# Saccharomyces cerevisiae ECM31, 3-methyl-2-oxobutanoate hydroxymethyltransferase

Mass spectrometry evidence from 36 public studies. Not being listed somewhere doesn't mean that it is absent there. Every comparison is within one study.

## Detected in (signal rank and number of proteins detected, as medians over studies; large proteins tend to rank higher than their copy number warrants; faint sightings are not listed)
* cultured cells; no. 2100 of 3800 (32 studies, middle half 1700 to 2500)

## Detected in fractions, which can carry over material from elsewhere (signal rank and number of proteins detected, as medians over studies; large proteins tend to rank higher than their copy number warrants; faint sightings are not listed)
* cultured cells, mitochondria; no. 460 of 2800 (3 studies, 300 to 630)

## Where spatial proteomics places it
* mitochondrion; yeast cells

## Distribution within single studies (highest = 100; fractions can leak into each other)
* fractions of cultured cells: 3,000 g pellet 100, 1,000 g pellet 83, 6,000 g pellet 25

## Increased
* tunicamycin (4 h) vs untreated [wild-type Saccharomyces cerevisiae cells grown in SCD medium]: 1.6x (n=4)
* 8 mM DTT (2 h) vs untreated [whole-cell homogenate of Saccharomyces cerevisiae (strain SSY122) cells grown in SCD medium]: 1.6x (n=3)
* 2 ug/ml tunicamycin (3 h) vs untreated [whole-cell homogenate of Saccharomyces cerevisiae (strain SSY122) cells grown in SCD medium]: 2.2x (n=3)
* ethanol vs glucose as carbon source, wild type [Saccharomyces cerevisiae cells]: quantified only in WT ethanol (n=4)

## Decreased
* spe1 deletion vs wild type, both under 6 h nitrogen starvation [Saccharomyces cerevisiae BY4741 yeast cells]: 2.6x (n=4)
* PAN3 deletion vs wild type [Saccharomyces cerevisiae cells]: 1.6x (n=4)